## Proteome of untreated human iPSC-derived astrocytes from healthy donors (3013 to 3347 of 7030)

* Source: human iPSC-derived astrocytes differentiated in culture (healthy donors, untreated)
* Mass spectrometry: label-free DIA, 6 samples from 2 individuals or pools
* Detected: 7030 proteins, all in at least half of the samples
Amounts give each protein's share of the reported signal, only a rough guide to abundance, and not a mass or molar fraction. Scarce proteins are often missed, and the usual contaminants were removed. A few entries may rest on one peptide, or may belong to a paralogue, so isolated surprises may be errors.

Gene	Description	Amount (ppm)	Seen in
PCK2	Phosphoenolpyruvate carboxykinase [GTP], mitochondrial	38	6/6
CEBPZ	CCAAT/enhancer-binding protein zeta	38	6/6
RFTN1	Raftlin	38	6/6
TMEM160	Transmembrane protein 160	38	6/6
RCC1L	RCC1-like G exchanging factor-like protein	38	6/6
MBNL2/MBNL1	Muscleblind-like protein 2	38	6/6
HOMER3	Homer protein homolog 3	38	6/6
FBXL18	F-box/LRR-repeat protein 18	38	6/6
PTPN9	Tyrosine-protein phosphatase non-receptor type 9	38	6/6
TAMM41	Phosphatidate cytidylyltransferase, mitochondrial	38	6/6
GALC	Galactocerebrosidase	38	6/6
CCDC50	Coiled-coil domain-containing protein 50	38	6/6
TTC17	Tetratricopeptide repeat protein 17	38	6/6
SDSL	Serine dehydratase-like	37	6/6
DNAJC2	DnaJ homolog subfamily C member 2	37	6/6
SYNE1	Nesprin-1	37	6/6
GM2A	Ganglioside GM2 activator	37	6/6
MSRA	Mitochondrial peptide methionine sulfoxide reductase	37	6/6
SLC2A3	Solute carrier family 2, facilitated glucose transporter member 3	37	6/6
MAST4	Microtubule-associated serine/threonine-protein kinase 4	37	6/6
ITPA	Inosine triphosphate pyrophosphatase	37	6/6
GCFC2	Intron Large complex component GCFC2	37	5/6
STX18	Syntaxin-18	37	6/6
RNF40	E3 ubiquitin-protein ligase BRE1B	37	6/6
KIF13B	Kinesin-like protein KIF13B	37	6/6
GOLT1B	Vesicle transport protein GOT1B	37	6/6
POGZ	Pogo transposable element with ZNF domain	37	6/6
BPNT2	Golgi-resident adenosine 3',5'-bisphosphate 3'-phosphatase	37	6/6
NUP43	Nucleoporin Nup43	37	6/6
CLCN7	H(+)/Cl(-) exchange transporter 7	37	6/6
FMNL2	Formin-like protein 2	37	6/6
TIMP1	Metalloproteinase inhibitor 1	37	5/6
DBR1	Lariat debranching enzyme	37	6/6
LARS2	Leucine--tRNA ligase, mitochondrial	37	6/6
EPHB2	Ephrin type-B receptor 2	37	6/6
PDP1	[Pyruvate dehydrogenase [acetyl-transferring]]-phosphatase 1, mitochondrial	37	6/6
TASOR2	Protein TASOR 2	37	6/6
JAM3	Junctional adhesion molecule C	37	6/6
ARMT1	Damage-control phosphatase ARMT1	37	6/6
FAM162A	Protein FAM162A	37	6/6
MINPP1	Multiple inositol polyphosphate phosphatase 1	37	6/6
CCNL1	Cyclin-L1	37	6/6
WDR36	WD repeat-containing protein 36	37	6/6
SMG1	Serine/threonine-protein kinase SMG1	37	6/6
FADS1	Acyl-CoA (8-3)-desaturase	37	6/6
RABIF	Guanine nucleotide exchange factor MSS4	37	5/6
MRPL35	Large ribosomal subunit protein bL35m	37	6/6
APOBEC3C	DNA dC->dU-editing enzyme APOBEC-3C	37	6/6
LARP7	La-related protein 7	37	6/6
SH3BP4	SH3 domain-binding protein 4	37	6/6
FEN1	Flap endonuclease 1	37	6/6
XPO4	Exportin-4	37	6/6
VAC14	Protein VAC14 homolog	37	6/6
TBCA	Tubulin-specific chaperone A	37	6/6
FLAD1	FAD synthase	37	6/6
ASB6	Ankyrin repeat and SOCS box protein 6	37	6/6
YME1L1	ATP-dependent zinc metalloprotease YME1L1	37	6/6
PIGS	GPI-anchor transamidase component PIGS	37	6/6
SBF1	Myotubularin-related protein 5	37	6/6
COX5A	Cytochrome c oxidase subunit 5A, mitochondrial	37	6/6
COX6B1	Cytochrome c oxidase subunit 6B1	37	6/6
MKRN2	E3 ubiquitin-protein ligase makorin-2	37	6/6
TAB1	TGF-beta-activated kinase 1 and MAP3K7-binding protein 1	37	6/6
ZNF428	Zinc finger protein 428	37	6/6
CADM1	Cell adhesion molecule 1	37	6/6
DCTN3	Dynactin subunit 3	37	6/6
STK38	Serine/threonine-protein kinase 38	37	6/6
VPS39	Vam6/Vps39-like protein	37	6/6
WDR43	WD repeat-containing protein 43	37	6/6
XPO5	Exportin-5	37	6/6
BAZ1B	Tyrosine-protein kinase BAZ1B	37	6/6
PPM1B/PPM1A	Protein phosphatase 1B	37	6/6
ACOX3	Peroxisomal acyl-coenzyme A oxidase 3	37	6/6
UPF2	Regulator of nonsense transcripts 2	37	6/6
GMPPA	Mannose-1-phosphate guanylyltransferase regulatory subunit alpha	37	6/6
PAIP1	Polyadenylate-binding protein-interacting protein 1	37	6/6
ARFGEF1	Brefeldin A-inhibited guanine nucleotide-exchange protein 1	37	6/6
ENDOG	Endonuclease G, mitochondrial	36	6/6
RPAP3	RNA polymerase II-associated protein 3	36	6/6
SLC25A20	Mitochondrial carnitine/acylcarnitine carrier protein	36	6/6
NTM	Neurotrimin	36	6/6
PSMG1	Proteasome assembly chaperone 1	36	6/6
NDUFA5	NADH dehydrogenase [ubiquinone] 1 alpha subcomplex subunit 5	36	6/6
FAM3C	Protein FAM3C	36	6/6
CISD1	CDGSH iron-sulfur domain-containing protein 1	36	6/6
SLC30A9	Proton-coupled zinc antiporter SLC30A9, mitochondrial	36	6/6
PSMD10	26S proteasome non-ATPase regulatory subunit 10	36	6/6
SURF6	Surfeit locus protein 6	36	6/6
HEATR1	HEAT repeat-containing protein 1	36	6/6
PDE6D	Retinal rod rhodopsin-sensitive cGMP 3',5'-cyclic phosphodiesterase subunit delta	36	6/6
TOMM34	Mitochondrial import receptor subunit TOM34	36	6/6
HOOK3	Protein Hook homolog 3	36	6/6
KCMF1	E3 ubiquitin-protein ligase KCMF1	36	6/6
S100A4	Protein S100-A4	36	6/6
HTRA2	Serine protease HTRA2, mitochondrial	36	6/6
ACTR10	Actin-related protein 10	36	6/6
ERI3	ERI1 exoribonuclease 3	36	6/6
APPL2	DCC-interacting protein 13-beta	36	6/6
ARID1A	AT-rich interactive domain-containing protein 1A	36	6/6
GJA1	Gap junction alpha-1 protein	36	6/6
TMEM104	Transmembrane protein 104	36	6/6
ADNP	Activity-dependent neuroprotector homeobox protein	36	6/6
ATG7	Ubiquitin-like modifier-activating enzyme ATG7	36	6/6
ERAL1	GTPase Era, mitochondrial	36	6/6
RAB11FIP1	Rab11 family-interacting protein 1	36	6/6
MCM7	DNA replication licensing factor MCM7	36	6/6
PARN	Poly(A)-specific ribonuclease PARN	36	6/6
PIK3R4	Phosphoinositide 3-kinase regulatory subunit 4	36	6/6
AKT1	RAC-alpha serine/threonine-protein kinase	36	6/6
FZD7/FZD2	Frizzled-7	36	6/6
QPRT	Nicotinate-nucleotide pyrophosphorylase [carboxylating]	36	6/6
PPFIA1	Liprin-alpha-1	36	6/6
MON2	Protein MON2 homolog	36	6/6
DENND10	DENN domain-containing protein 10	36	6/6
LARP4	La-related protein 4	36	6/6
AGL	Glycogen debranching enzyme	36	6/6
EGLN1	Egl nine homolog 1	36	6/6
TMEM167A	Protein kish-A	36	6/6
PHIP	PH-interacting protein	36	6/6
MSH2	DNA mismatch repair protein Msh2	36	6/6
ACSF2	Medium-chain acyl-CoA ligase ACSF2, mitochondrial	36	6/6
DYNLT1	Dynein light chain Tctex-type 1	36	6/6
CLPB	Mitochondrial disaggregase	36	6/6
LXN	Latexin	36	6/6
TBC1D9B	TBC1 domain family member 9B	36	6/6
ANKRD30A	Ankyrin repeat domain-containing protein 30A	36	5/6
ASS1	Argininosuccinate synthase	36	6/6
PPP4C	Serine/threonine-protein phosphatase 4 catalytic subunit	36	6/6
CCDC9	Coiled-coil domain-containing protein 9	36	6/6
APAF1	Apoptotic protease-activating factor 1	36	6/6
DHX30	ATP-dependent RNA helicase DHX30	36	6/6
RBM28	RNA-binding protein 28	36	6/6
LSM14B	Protein LSM14 homolog B	36	6/6
ASCC1	Activating signal cointegrator 1 complex subunit 1	36	6/6
PREPL	Prolyl endopeptidase-like	36	6/6
EML1	Echinoderm microtubule-associated protein-like 1	36	6/6
ZNF787	Zinc finger protein 787	36	6/6
FIBP	Acidic fibroblast growth factor intracellular-binding protein	36	4/6
ALDH1L2	Mitochondrial 10-formyltetrahydrofolate dehydrogenase	35	6/6
SSH1	Protein phosphatase Slingshot homolog 1	35	6/6
CNN1	Calponin-1	35	6/6
TUBG1	Tubulin gamma-1 chain	35	6/6
SYNGR2	Synaptogyrin-2	35	6/6
AAMDC	Mth938 domain-containing protein	35	6/6
ANK2	Ankyrin-2	35	6/6
TXNRD2	Thioredoxin reductase 2, mitochondrial	35	6/6
HIF1AN	Hypoxia-inducible factor 1-alpha inhibitor	35	6/6
BCAS3	BCAS3 microtubule associated cell migration factor	35	6/6
ABCD1	ATP-binding cassette sub-family D member 1	35	6/6
PM20D2	Xaa-Arg dipeptidase	35	6/6
PSMG2	Proteasome assembly chaperone 2	35	6/6
AACS	Acetoacetyl-CoA synthetase	35	6/6
FGD6	FYVE, RhoGEF and PH domain-containing protein 6	35	6/6
RBBP9	Serine hydrolase RBBP9	35	6/6
IDUA	Alpha-L-iduronidase	35	6/6
EXOSC3	Exosome complex component RRP40	35	6/6
KDR	Vascular endothelial growth factor receptor 2	35	6/6
MXRA8	Matrix remodeling-associated protein 8	35	5/6
TBC1D5	TBC1 domain family member 5	35	6/6
DAXX	Death domain-associated protein 6	35	6/6
COG7	Conserved oligomeric Golgi complex subunit 7	35	6/6
APOD	Apolipoprotein D	35	6/6
PHF6	PHD finger protein 6	35	6/6
EIPR1	EARP and GARP complex-interacting protein 1	35	6/6
CTSZ	Cathepsin Z	35	6/6
KCT2	Keratinocyte-associated transmembrane protein 2	35	6/6
MRPS31	Small ribosomal subunit protein mS31	35	6/6
MOCS3	Adenylyltransferase and sulfurtransferase MOCS3	35	6/6
AIP	AH receptor-interacting protein	35	6/6
TSC2	Tuberin	35	6/6
MPZL1	Myelin protein zero-like protein 1	35	6/6
MRPS26	Small ribosomal subunit protein mS26	35	6/6
KYNU	Kynureninase	35	5/6
POLR2H	DNA-directed RNA polymerases I, II, and III subunit RPABC3	35	6/6
MOB1A	MOB kinase activator 1A	35	6/6
TBCE	Tubulin-specific chaperone E	35	6/6
KCNMA1	Calcium-activated potassium channel subunit alpha-1	35	6/6
PIP4P2	Type 2 phosphatidylinositol 4,5-bisphosphate 4-phosphatase	35	6/6
DYNLRB1	Dynein light chain roadblock-type 1	35	6/6
FNBP1	Formin-binding protein 1	35	6/6
TMF1	TATA element modulatory factor	35	6/6
STK26/STK24	Serine/threonine-protein kinase 26	35	6/6
OTUD4	OTU domain-containing protein 4	35	6/6
TMCO1	Calcium load-activated calcium channel	35	6/6
ATP6V1C1	V-type proton ATPase subunit C 1	35	6/6
LRP2	Low-density lipoprotein receptor-related protein 2	35	6/6
STAMBP	STAM-binding protein	35	6/6
IFIH1	Interferon-induced helicase C domain-containing protein 1	35	6/6
PTGFRN	Prostaglandin F2 receptor negative regulator	35	6/6
DPP8	Dipeptidyl peptidase 8	35	6/6
RRM2/RRM2B	Ribonucleoside-diphosphate reductase subunit M2	35	6/6
TCEAL3	Transcription elongation factor A protein-like 3	35	4/6
ANKRD28	Serine/threonine-protein phosphatase 6 regulatory ankyrin repeat subunit A	35	6/6
LONP2	Lon protease homolog 2, peroxisomal	35	6/6
ELMOD2	ELMO domain-containing protein 2	35	6/6
CC2D1B	Coiled-coil and C2 domain-containing protein 1B	35	6/6
ARHGAP29	Rho GTPase-activating protein 29	35	6/6
HECTD1	E3 ubiquitin-protein ligase HECTD1	35	6/6
TLE1/TLE3/TLE4	Transducin-like enhancer protein 1	35	6/6
EPB41	Protein 4.1	35	6/6
USP8	Ubiquitin carboxyl-terminal hydrolase 8	35	6/6
VCPIP1	Deubiquitinating protein VCPIP1	35	6/6
ASAP1	Arf-GAP with SH3 domain, ANK repeat and PH domain-containing protein 1	35	6/6
PDS5B	Sister chromatid cohesion protein PDS5 homolog B	35	6/6
BICD2	Protein bicaudal D homolog 2	35	6/6
CHERP	Calcium homeostasis endoplasmic reticulum protein	35	6/6
UBE3A	Ubiquitin-protein ligase E3A	35	6/6
AIFM2	Ferroptosis suppressor protein 1	34	3/6
WDR6	tRNA (34-2'-O)-methyltransferase regulator WDR6	34	6/6
COL3A1	Collagen alpha-1(III) chain	34	6/6
TNFAIP2	Tumor necrosis factor alpha-induced protein 2	34	6/6
PPP2R2D	Serine/threonine-protein phosphatase 2A 55 kDa regulatory subunit B delta isoform	34	6/6
TMCC3	Transmembrane and coiled-coil domain protein 3	34	6/6
ANKRD10	Ankyrin repeat domain-containing protein 10	34	6/6
TBL1X/TBL1XR1	F-box-like/WD repeat-containing protein TBL1X	34	6/6
RABL3	Rab-like protein 3	34	6/6
HMOX2	Heme oxygenase 2	34	6/6
ZNF185	Zinc finger protein 185	34	6/6
AFDN	Afadin	34	6/6
SNUPN	Snurportin-1	34	6/6
PMVK	Phosphomevalonate kinase	34	6/6
RAB8B	Ras-related protein Rab-8B	34	6/6
PPID	Peptidyl-prolyl cis-trans isomerase D	34	6/6
HACD2	Very-long-chain (3R)-3-hydroxyacyl-CoA dehydratase 2	34	5/6
APOO	MICOS complex subunit MIC26	34	6/6
LANCL2	LanC-like protein 2	34	6/6
TSPAN9	Tetraspanin-9	34	6/6
EMC7	Endoplasmic reticulum membrane protein complex subunit 7	34	6/6
ACAD11	Acyl-CoA dehydrogenase family member 11	34	6/6
MLF2	Myeloid leukemia factor 2	34	6/6
ARL6IP6	ADP-ribosylation factor-like protein 6-interacting protein 6	34	6/6
QSOX1	Sulfhydryl oxidase 1	34	6/6
IMPA2	Inositol monophosphatase 2	34	6/6
TRAM1	Translocating chain-associated membrane protein 1	34	6/6
CFDP1	Craniofacial development protein 1	34	6/6
SMARCC1	SWI/SNF complex subunit SMARCC1	34	6/6
NXF1	Nuclear RNA export factor 1	34	6/6
TENM3	Teneurin-3	34	6/6
EHBP1L1	EH domain-binding protein 1-like protein 1	34	6/6
CDK6	Cyclin-dependent kinase 6	34	6/6
WDR81	WD repeat-containing protein 81	34	6/6
LARP1B/LARP1	La-related protein 1B	34	6/6
RRAGA	Ras-related GTP-binding protein A	34	6/6
YAP1	Transcriptional coactivator YAP1	34	4/6
CCDC93	Coiled-coil domain-containing protein 93	34	6/6
TGFBR2	TGF-beta receptor type-2	34	6/6
C10orf67	Uncharacterized protein C10orf67, mitochondrial	34	4/6
TMEM11	Transmembrane protein 11, mitochondrial	34	6/6
PTRH2	Peptidyl-tRNA hydrolase 2, mitochondrial	34	6/6
DHX16	Pre-mRNA-splicing factor ATP-dependent RNA helicase DHX16	34	6/6
TRPV2	Transient receptor potential cation channel subfamily V member 2	34	4/6
SMCHD1	Structural maintenance of chromosomes flexible hinge domain-containing protein 1	34	6/6
WDR48	WD repeat-containing protein 48	34	6/6
AMFR	E3 ubiquitin-protein ligase AMFR	34	6/6
MT-ND1	NADH-ubiquinone oxidoreductase chain 1	34	6/6
RHOT2	Mitochondrial Rho GTPase 2	34	6/6
RPS6KB1	Ribosomal protein S6 kinase beta-1	34	6/6
BCCIP	BRCA2 and CDKN1A-interacting protein	34	6/6
FRYL	Protein furry homolog-like	34	6/6
NAXD	ATP-dependent (S)-NAD(P)H-hydrate dehydratase	34	6/6
NDUFV2	NADH dehydrogenase [ubiquinone] flavoprotein 2, mitochondrial	34	6/6
PLRG1	Pleiotropic regulator 1	34	6/6
LAMC3	Laminin subunit gamma-3	34	6/6
TIMM23	Mitochondrial import inner membrane translocase subunit Tim23	34	6/6
SNRPC	U1 small nuclear ribonucleoprotein C	34	6/6
SELENON	Selenoprotein N	34	6/6
TBC1D24	TBC1 domain family member 24	34	6/6
EXOG	Nuclease EXOG, mitochondrial	34	6/6
AGAP3	Arf-GAP with GTPase, ANK repeat and PH domain-containing protein 3	34	6/6
RANBP6	Ran-binding protein 6	34	6/6
SCO2	Protein SCO2 homolog, mitochondrial	34	6/6
PLP1	Myelin proteolipid protein	34	5/6
GRN	Progranulin	34	6/6
CRYZL1	Quinone oxidoreductase-like protein 1	34	6/6
BMP2K	BMP-2-inducible protein kinase	34	6/6
DERL2	Derlin-2	34	6/6
JAK1	Tyrosine-protein kinase JAK1	34	6/6
DDX24	ATP-dependent RNA helicase DDX24	34	6/6
TTC1	Tetratricopeptide repeat protein 1	33	6/6
ACY1	Aminoacylase-1	33	6/6
AGTRAP	Type-1 angiotensin II receptor-associated protein	33	6/6
NADK2	NAD kinase 2, mitochondrial	33	6/6
CTR9	RNA polymerase-associated protein CTR9 homolog	33	6/6
LGALS8	Galectin-8	33	6/6
PIK3C2A	Phosphatidylinositol 4-phosphate 3-kinase C2 domain-containing subunit alpha	33	6/6
EXOSC7	Exosome complex component RRP42	33	6/6
THOC3	THO complex subunit 3	33	6/6
CYP1B1	Cytochrome P450 1B1	33	6/6
HSPA14	Heat shock 70 kDa protein 14	33	6/6
CTBP1	C-terminal-binding protein 1	33	6/6
UBE2Q1	Ubiquitin-conjugating enzyme E2 Q1	33	6/6
RPRD1B	Regulation of nuclear pre-mRNA domain-containing protein 1B	33	6/6
ARHGAP12	Rho GTPase-activating protein 12	33	6/6
NDUFB11	NADH dehydrogenase [ubiquinone] 1 beta subcomplex subunit 11, mitochondrial	33	6/6
DNASE2	Deoxyribonuclease-2-alpha	33	6/6
PPP4R1	Serine/threonine-protein phosphatase 4 regulatory subunit 1	33	6/6
EXOSC4	Exosome complex component RRP41	33	6/6
VIPAS39	Spermatogenesis-defective protein 39 homolog	33	6/6
RPA2	Replication protein A 32 kDa subunit	33	6/6
CYBC1	Cytochrome b-245 chaperone 1	33	6/6
CELF1	CUGBP Elav-like family member 1	33	6/6
GPSM1	G-protein-signaling modulator 1	33	6/6
SDF2	Stromal cell-derived factor 2	33	6/6
HSPA4L	Heat shock 70 kDa protein 4L	33	6/6
WDR11	WD repeat-containing protein 11	33	6/6
FERRY3	Ferry endosomal RAB5 effector complex subunit 3	33	5/6
H1-0	Histone H1.0	33	6/6
PI4KB	Phosphatidylinositol 4-kinase beta	33	6/6
TKFC	Triokinase/FMN cyclase	33	6/6
ISOC1	Isochorismatase domain-containing protein 1	33	6/6
ZNF687	Zinc finger protein 687	33	5/6
ZNF598	E3 ubiquitin-protein ligase ZNF598	33	6/6
PHKA1	Phosphorylase b kinase regulatory subunit alpha, skeletal muscle isoform	33	6/6
TMT1A	Thiol S-methyltransferase TMT1A	33	5/6
MCAM	Cell surface glycoprotein MUC18	33	6/6
FBLIM1	Filamin-binding LIM protein 1	33	6/6
VTI1B	Vesicle transport through interaction with t-SNAREs homolog 1B	33	6/6
MARK3	MAP/microtubule affinity-regulating kinase 3	33	6/6
RIF1	Telomere-associated protein RIF1	33	6/6
NDUFB7	NADH dehydrogenase [ubiquinone] 1 beta subcomplex subunit 7	33	6/6
ATG3	Ubiquitin-like-conjugating enzyme ATG3	33	6/6
CCDC43	Coiled-coil domain-containing protein 43	33	6/6
MICALL2	MICAL-like protein 2	33	6/6
VPS35L	VPS35 endosomal protein-sorting factor-like	33	6/6
PHLDB1	Pleckstrin homology-like domain family B member 1	33	6/6
MRPS18A	Large ribosomal subunit protein mL66	33	6/6
SNAP47	Synaptosomal-associated protein 47	33	6/6
NDUFA7	NADH dehydrogenase [ubiquinone] 1 alpha subcomplex subunit 7	33	6/6
STRN4	Striatin-4	33	6/6
MGRN1	E3 ubiquitin-protein ligase MGRN1	33	6/6
TECPR1	Tectonin beta-propeller repeat-containing protein 1	33	6/6
PAF1	RNA polymerase II-associated factor 1 homolog	33	6/6
PLAU	Urokinase-type plasminogen activator	32	6/6
INTS14	Integrator complex subunit 14	32	6/6
NTAN1	Protein N-terminal asparagine amidohydrolase	32	6/6